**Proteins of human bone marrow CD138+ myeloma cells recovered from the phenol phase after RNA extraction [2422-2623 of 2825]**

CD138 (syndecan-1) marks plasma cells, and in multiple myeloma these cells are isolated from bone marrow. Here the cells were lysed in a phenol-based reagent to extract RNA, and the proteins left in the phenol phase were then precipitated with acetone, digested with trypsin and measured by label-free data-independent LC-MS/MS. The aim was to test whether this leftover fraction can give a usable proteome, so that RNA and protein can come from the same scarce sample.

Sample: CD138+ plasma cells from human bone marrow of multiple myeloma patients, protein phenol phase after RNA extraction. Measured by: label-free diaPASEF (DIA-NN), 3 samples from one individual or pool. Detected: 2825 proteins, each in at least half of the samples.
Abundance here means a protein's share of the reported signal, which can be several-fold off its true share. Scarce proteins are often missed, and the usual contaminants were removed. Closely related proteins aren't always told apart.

| Rank | Gene | Protein | Amount (ppm) | Detected in |
| --- | --- | --- | --- | --- |
| 2422 | ECHDC2 | Enoyl-CoA hydratase domain-containing protein 2, mitochondrial | 28 | 3/3 |
| 2423 | HBS1L | HBS1-like protein | 28 | 3/3 |
| 2424 | DPYSL2 | Dihydropyrimidinase-related protein 2 | 28 | 3/3 |
| 2425 | USP10 | Ubiquitin carboxyl-terminal hydrolase 10 | 28 | 3/3 |
| 2426 | TUBGCP2 | Gamma-tubulin complex component 2 | 28 | 3/3 |
| 2427 | NCOA5 | Nuclear receptor coactivator 5 | 28 | 3/3 |
| 2428 | RGS19 | Regulator of G-protein signaling 19 | 28 | 3/3 |
| 2429 | SUGP2 | SURP and G-patch domain-containing protein 2 | 28 | 3/3 |
| 2430 | MFF | Mitochondrial fission factor | 28 | 3/3 |
| 2431 | CASP8 | Caspase-8 | 28 | 3/3 |
| 2432 | NOL3 | Nucleolar protein 3 | 27 | 3/3 |
| 2433 | AFG3L2 | Mitochondrial inner membrane m-AAA protease component AFG3L2 | 27 | 3/3 |
| 2434 | GPD2 | Glycerol-3-phosphate dehydrogenase, mitochondrial | 27 | 3/3 |
| 2435 | DHX29 | ATP-dependent RNA helicase DHX29 | 27 | 3/3 |
| 2436 | PLAA | Phospholipase A-2-activating protein | 27 | 3/3 |
| 2437 | MRPL9 | Large ribosomal subunit protein bL9m | 27 | 3/3 |
| 2438 | SLAIN2 | SLAIN motif-containing protein 2 | 27 | 3/3 |
| 2439 | LAS1L | Ribosomal biogenesis protein LAS1L | 27 | 3/3 |
| 2440 | PDF | Peptide deformylase, mitochondrial | 27 | 3/3 |
| 2441 | FAAH | Fatty-acid amide hydrolase 1 | 27 | 2/3 |
| 2442 | SIN3A | Paired amphipathic helix protein Sin3a | 27 | 3/3 |
| 2443 | TBC1D1 | TBC1 domain family member 1 | 27 | 3/3 |
| 2444 | DOK3 | Docking protein 3 | 27 | 3/3 |
| 2445 | PIP4K2B | Phosphatidylinositol 5-phosphate 4-kinase type-2 beta | 27 | 3/3 |
| 2446 | ELMO1 | Engulfment and cell motility protein 1 | 27 | 3/3 |
| 2447 | EPHX1 | Epoxide hydrolase 1 | 27 | 3/3 |
| 2448 | PTRHD1 | Putative peptidyl-tRNA hydrolase PTRHD1 | 27 | 3/3 |
| 2449 | OGA | Protein O-GlcNAcase | 27 | 3/3 |
| 2450 | UBR5 | E3 ubiquitin-protein ligase UBR5 | 27 | 3/3 |
| 2451 | CCDC88B | Coiled-coil domain-containing protein 88B | 27 | 3/3 |
| 2452 | TRMT2A | tRNA (uracil-5-)-methyltransferase homolog A | 27 | 3/3 |
| 2453 | SSRP1 | FACT complex subunit SSRP1 | 27 | 3/3 |
| 2454 | SLC12A9 | Solute carrier family 12 member 9 | 27 | 3/3 |
| 2455 | AZGP1 | Zinc-alpha-2-glycoprotein | 27 | 3/3 |
| 2456 | GOLGA4 | Golgin subfamily A member 4 | 27 | 3/3 |
| 2457 | BLOC1S5 | Biogenesis of lysosome-related organelles complex 1 subunit 5 | 27 | 3/3 |
| 2458 | TRIM56 | E3 ubiquitin-protein ligase TRIM56 | 27 | 3/3 |
| 2459 | NAGK | N-acetyl-D-glucosamine kinase | 26 | 3/3 |
| 2460 | TMEM41B | Transmembrane protein 41B | 26 | 3/3 |
| 2461 | SIRPA | Tyrosine-protein phosphatase non-receptor type substrate 1 | 26 | 3/3 |
| 2462 | JUNB | Transcription factor JunB | 26 | 3/3 |
| 2463 | DDB1 | DNA damage-binding protein 1 | 26 | 3/3 |
| 2464 | HIGD1A | HIG1 domain family member 1A, mitochondrial | 26 | 3/3 |
| 2465 | ESF1 | ESF1 homolog | 26 | 3/3 |
| 2466 | DUS3L | tRNA-dihydrouridine(47) synthase [NAD(P)(+)]-like | 26 | 3/3 |
| 2467 | SEPHS2 | Selenide, water dikinase 2 | 26 | 3/3 |
| 2468 | IKBKG | NF-kappa-B essential modulator | 26 | 3/3 |
| 2469 | DIDO1 | Death-inducer obliterator 1 | 26 | 3/3 |
| 2470 | PNPT1 | Polyribonucleotide nucleotidyltransferase 1, mitochondrial | 26 | 3/3 |
| 2471 | CAMSAP3 | Calmodulin-regulated spectrin-associated protein 3 | 26 | 3/3 |
| 2472 | DDX54 | ATP-dependent RNA helicase DDX54 | 26 | 3/3 |
| 2473 | XRCC4 | DNA repair protein XRCC4 | 26 | 3/3 |
| 2474 | KIF2A | Kinesin-like protein KIF2A | 26 | 3/3 |
| 2475 | MT-CO2 | Cytochrome c oxidase subunit 2 | 26 | 3/3 |
| 2476 | PDLIM7 | PDZ and LIM domain protein 7 | 26 | 3/3 |
| 2477 | TPD52L1 | Tumor protein D53 | 26 | 3/3 |
| 2478 | MYG1 | MYG1 exonuclease | 26 | 3/3 |
| 2479 | TSFM | Elongation factor Ts, mitochondrial | 26 | 3/3 |
| 2480 | LIMS1 | LIM and senescent cell antigen-like-containing domain protein 1 | 26 | 3/3 |
| 2481 | IPO5 | Importin-5 | 26 | 3/3 |
| 2482 | COBLL1 | Cordon-bleu protein-like 1 | 26 | 3/3 |
| 2483 | DHX30 | ATP-dependent RNA helicase DHX30 | 26 | 3/3 |
| 2484 | RPAP3 | RNA polymerase II-associated protein 3 | 25 | 3/3 |
| 2485 | PDS5B | Sister chromatid cohesion protein PDS5 homolog B | 25 | 3/3 |
| 2486 | PTPN23 | Tyrosine-protein phosphatase non-receptor type 23 | 25 | 3/3 |
| 2487 | ARHGAP1 | Rho GTPase-activating protein 1 | 25 | 3/3 |
| 2488 | KCMF1 | E3 ubiquitin-protein ligase KCMF1 | 25 | 3/3 |
| 2489 | POLR2D | DNA-directed RNA polymerase II subunit RPB4 | 25 | 3/3 |
| 2490 | RAB2A | Ras-related protein Rab-2A | 25 | 3/3 |
| 2491 | CDK11B | Cyclin-dependent kinase 11B | 25 | 3/3 |
| 2492 | SPR | Sepiapterin reductase | 25 | 3/3 |
| 2493 | OXR1 | Oxidation resistance protein 1 | 25 | 3/3 |
| 2494 | QRICH1 | Transcriptional regulator QRICH1 | 25 | 3/3 |
| 2495 | PPP1R9B | Neurabin-2 | 25 | 3/3 |
| 2496 | CRYBG3 | Very large A-kinase anchor protein | 25 | 3/3 |
| 2497 | TERF2IP | Telomeric repeat-binding factor 2-interacting protein 1 | 25 | 3/3 |
| 2498 | MPG | DNA-3-methyladenine glycosylase | 25 | 3/3 |
| 2499 | UBA6 | Ubiquitin-like modifier-activating enzyme 6 | 25 | 3/3 |
| 2500 | TSR1 | Pre-rRNA-processing protein TSR1 homolog | 25 | 3/3 |
| 2501 | ITCH | E3 ubiquitin-protein ligase Itchy homolog | 25 | 3/3 |
| 2502 | TSPYL1 | Testis-specific Y-encoded-like protein 1 | 25 | 3/3 |
| 2503 | AARSD1 | Alanyl-tRNA editing protein Aarsd1 | 25 | 3/3 |
| 2504 | LIMCH1 | LIM and calponin homology domains-containing protein 1 | 25 | 2/3 |
| 2505 | CLIC6 | Chloride intracellular channel protein 6 | 24 | 3/3 |
| 2506 | FRG1 | Protein FRG1 | 24 | 3/3 |
| 2507 | STK11IP | Serine/threonine-protein kinase 11-interacting protein | 24 | 3/3 |
| 2508 | PHIP | PH-interacting protein | 24 | 3/3 |
| 2509 | SPCS3 | Signal peptidase complex subunit 3 | 24 | 3/3 |
| 2510 | GP6 | Platelet glycoprotein VI | 24 | 3/3 |
| 2511 | KDM3B | Lysine-specific demethylase 3B | 24 | 3/3 |
| 2512 | TGFB1 | Transforming growth factor beta-1 proprotein | 24 | 3/3 |
| 2513 | ZZEF1 | Zinc finger ZZ-type and EF-hand domain-containing protein 1 | 24 | 3/3 |
| 2514 | SCAF1 | Splicing factor, arginine/serine-rich 19 | 24 | 3/3 |
| 2515 | PPP3R1 | Calcineurin subunit B type 1 | 24 | 3/3 |
| 2516 | BMI1 | Polycomb complex protein BMI-1 | 24 | 3/3 |
| 2517 | QKI | KH domain-containing RNA-binding protein QKI | 24 | 3/3 |
| 2518 | CPSF2 | Cleavage and polyadenylation specificity factor subunit 2 | 24 | 3/3 |
| 2519 | TRIP10 | Cdc42-interacting protein 4 | 24 | 3/3 |
| 2520 | AKAP9 | A-kinase anchor protein 9 | 24 | 3/3 |
| 2521 | SRA1 | Steroid receptor RNA activator 1 | 24 | 3/3 |
| 2522 | IQSEC1 | IQ motif and SEC7 domain-containing protein 1 | 24 | 3/3 |
| 2523 | LIMD2 | LIM domain-containing protein 2 | 24 | 3/3 |
| 2524 | ATP1B1 | Sodium/potassium-transporting ATPase subunit beta-1 | 24 | 3/3 |
| 2525 | NCK1 | SH2/SH3 adapter protein NCK1 | 24 | 3/3 |
| 2526 | OPTN | Optineurin | 24 | 3/3 |
| 2527 | EXOSC10 | Exosome complex component 10 | 24 | 3/3 |
| 2528 | DSN1 | Kinetochore-associated protein DSN1 homolog | 24 | 3/3 |
| 2529 | FGD3 | FYVE, RhoGEF and PH domain-containing protein 3 | 24 | 3/3 |
| 2530 | ACP6 | Lysophosphatidic acid phosphatase type 6 | 24 | 3/3 |
| 2531 | AMFR | E3 ubiquitin-protein ligase AMFR | 24 | 3/3 |
| 2532 | POGLUT3 | Protein O-glucosyltransferase 3 | 24 | 3/3 |
| 2533 | PNPLA6 | Patatin-like phospholipase domain-containing protein 6 | 24 | 3/3 |
| 2534 | MCUB | Calcium uniporter regulatory subunit MCUb, mitochondrial | 24 | 3/3 |
| 2535 | HDHD2 | Haloacid dehalogenase-like hydrolase domain-containing protein 2 | 24 | 3/3 |
| 2536 | TRAPPC14 | Trafficking protein particle complex subunit 14 | 23 | 2/3 |
| 2537 | UIMC1 | BRCA1-A complex subunit RAP80 | 23 | 3/3 |
| 2538 | CYB5R1 | NADH-cytochrome b5 reductase 1 | 23 | 3/3 |
| 2539 | ZC3H13 | Zinc finger CCCH domain-containing protein 13 | 23 | 3/3 |
| 2540 | VWF | von Willebrand factor | 23 | 3/3 |
| 2541 | PRCC | Proline-rich protein PRCC | 23 | 3/3 |
| 2542 | PFAS | Phosphoribosylformylglycinamidine synthase | 23 | 3/3 |
| 2543 | AKAP8L | A-kinase anchor protein 8-like | 23 | 3/3 |
| 2544 | ZNF524 | Zinc finger protein 524 | 23 | 3/3 |
| 2545 | WDR74 | WD repeat-containing protein 74 | 23 | 3/3 |
| 2546 | NCBP3 | Nuclear cap-binding protein subunit 3 | 23 | 3/3 |
| 2547 | BCL2L13 | Bcl-2-like protein 13 | 23 | 3/3 |
| 2548 | EHHADH | Peroxisomal bifunctional enzyme | 23 | 3/3 |
| 2549 | NUBP2 | Cytosolic Fe-S cluster assembly factor NUBP2 | 23 | 3/3 |
| 2550 | LPXN | Leupaxin | 23 | 3/3 |
| 2551 | ZNF24 | Zinc finger protein 24 | 23 | 3/3 |
| 2552 | RBX1 | E3 ubiquitin-protein ligase RBX1 | 23 | 3/3 |
| 2553 | NCOA3 | Nuclear receptor coactivator 3 | 23 | 3/3 |
| 2554 | PRXL2C | Peroxiredoxin-like 2C | 23 | 3/3 |
| 2555 | SCLY | Selenocysteine lyase | 23 | 3/3 |
| 2556 | PRKAA1 | 5'-AMP-activated protein kinase catalytic subunit alpha-1 | 23 | 3/3 |
| 2557 | TIMM8B | Mitochondrial import inner membrane translocase subunit Tim8 B | 23 | 3/3 |
| 2558 | IRF2BP2 | Interferon regulatory factor 2-binding protein 2 | 23 | 3/3 |
| 2559 | FXR2 | RNA-binding protein FXR2 | 23 | 3/3 |
| 2560 | NDUFA6 | NADH dehydrogenase [ubiquinone] 1 alpha subcomplex subunit 6 | 22 | 3/3 |
| 2561 | BNIP1 | Vesicle transport protein SEC20 | 22 | 3/3 |
| 2562 | HECTD3 | E3 ubiquitin-protein ligase HECTD3 | 22 | 3/3 |
| 2563 | LGALS9 | Galectin-9 | 22 | 3/3 |
| 2564 | INPP4A | Inositol polyphosphate-4-phosphatase type I A | 22 | 3/3 |
| 2565 | CDC73 | Parafibromin | 22 | 3/3 |
| 2566 | TIMP1 | Metalloproteinase inhibitor 1 | 22 | 3/3 |
| 2567 | GTPBP4 | GTP-binding protein 4 | 22 | 3/3 |
| 2568 | FDX1 | Adrenodoxin, mitochondrial | 22 | 3/3 |
| 2569 | PDCD6 | Programmed cell death protein 6 | 22 | 3/3 |
| 2570 | ZNF598 | E3 ubiquitin-protein ligase ZNF598 | 22 | 3/3 |
| 2571 | LSG1 | Large subunit GTPase 1 homolog | 22 | 3/3 |
| 2572 | ZNF593 | Zinc finger protein 593 | 22 | 3/3 |
| 2573 | FYCO1 | FYVE and coiled-coil domain-containing protein 1 | 22 | 3/3 |
| 2574 | PPM1H | Protein phosphatase 1H | 22 | 3/3 |
| 2575 | ANAPC16 | Anaphase-promoting complex subunit 16 | 22 | 3/3 |
| 2576 | POLR1E | DNA-directed RNA polymerase I subunit RPA49 | 22 | 3/3 |
| 2577 | LUC7L | Putative RNA-binding protein Luc7-like 1 | 22 | 3/3 |
| 2578 | CC2D1A | Coiled-coil and C2 domain-containing protein 1A | 22 | 3/3 |
| 2579 | KNG1 | Kininogen-1 | 22 | 3/3 |
| 2580 | PPAT | Amidophosphoribosyltransferase | 22 | 3/3 |
| 2581 | NUP210 | Nuclear pore membrane glycoprotein 210 | 22 | 3/3 |
| 2582 | THOP1 | Thimet oligopeptidase | 22 | 3/3 |
| 2583 | IRGQ | Immunity-related GTPase family Q protein | 22 | 3/3 |
| 2584 | CCDC174 | Coiled-coil domain-containing protein 174 | 21 | 2/3 |
| 2585 | CREB1 | Cyclic AMP-responsive element-binding protein 1 | 21 | 3/3 |
| 2586 | CTNND1 | Catenin delta-1 | 21 | 3/3 |
| 2587 | PSMD5 | 26S proteasome non-ATPase regulatory subunit 5 | 21 | 3/3 |
| 2588 | C1orf122 | Uncharacterized protein C1orf122 | 21 | 3/3 |
| 2589 | ARFGEF2 | Brefeldin A-inhibited guanine nucleotide-exchange protein 2 | 21 | 3/3 |
| 2590 | RHBDD1 | Rhomboid-related protein 4 | 21 | 3/3 |
| 2591 | ATG7 | Ubiquitin-like modifier-activating enzyme ATG7 | 21 | 3/3 |
| 2592 | PARP14 | Protein mono-ADP-ribosyltransferase PARP14 | 21 | 3/3 |
| 2593 | ZHX2 | Zinc fingers and homeoboxes protein 2 | 21 | 3/3 |
| 2594 | GLRX3 | Glutaredoxin-3 | 21 | 3/3 |
| 2595 | CCDC50 | Coiled-coil domain-containing protein 50 | 21 | 3/3 |
| 2596 | SMAD5 | Mothers against decapentaplegic homolog 5 | 21 | 3/3 |
| 2597 | PBRM1 | Protein polybromo-1 | 21 | 3/3 |
| 2598 | TNPO1 | Transportin-1 | 21 | 3/3 |
| 2599 | DIP2B | Disco-interacting protein 2 homolog B | 21 | 3/3 |
| 2600 | KIAA0513 | Uncharacterized protein KIAA0513 | 21 | 3/3 |
| 2601 | ARPC1A | Actin-related protein 2/3 complex subunit 1A | 21 | 3/3 |
| 2602 | PIK3R4 | Phosphoinositide 3-kinase regulatory subunit 4 | 21 | 3/3 |
| 2603 | PDS5A | Sister chromatid cohesion protein PDS5 homolog A | 21 | 3/3 |
| 2604 | RNF213 | E3 ubiquitin-protein ligase RNF213 | 21 | 3/3 |
| 2605 | AKAP13 | A-kinase anchor protein 13 | 21 | 3/3 |
| 2606 | RPS4Y1 | Small ribosomal subunit protein eS4, Y isoform 1 | 21 | 3/3 |
| 2607 | STAT2 | Signal transducer and activator of transcription 2 | 21 | 3/3 |
| 2608 | ATP6V1C1 | V-type proton ATPase subunit C 1 | 21 | 3/3 |
| 2609 | VCPIP1 | Deubiquitinating protein VCPIP1 | 21 | 3/3 |
| 2610 | BAD | Bcl2-associated agonist of cell death | 21 | 3/3 |
| 2611 | RGS10 | Regulator of G-protein signaling 10 | 21 | 2/3 |
| 2612 | EXOSC1 | Exosome complex component CSL4 | 21 | 3/3 |
| 2613 | ALG9 | Alpha-1,2-mannosyltransferase ALG9 | 21 | 3/3 |
| 2614 | PDE4DIP | Myomegalin | 21 | 3/3 |
| 2615 | TIA1 | Cytotoxic granule associated RNA binding protein TIA1 | 21 | 3/3 |
| 2616 | TRIM4 | E3 ubiquitin-protein ligase TRIM4 | 21 | 3/3 |
| 2617 | ZBTB7A | Zinc finger and BTB domain-containing protein 7A | 21 | 3/3 |
| 2618 | CAPN7 | Calpain-7 | 21 | 3/3 |
| 2619 | REPIN1 | DNA-binding protein REPIN1 | 20 | 3/3 |
| 2620 | IKBIP | Inhibitor of nuclear factor kappa-B kinase-interacting protein | 20 | 3/3 |
| 2621 | RAPGEF1 | Rap guanine nucleotide exchange factor 1 | 20 | 3/3 |
| 2622 | ARIH1 | E3 ubiquitin-protein ligase ARIH1 | 20 | 3/3 |
| 2623 | MEPCE | 7SK snRNA methylphosphate capping enzyme | 20 | 3/3 |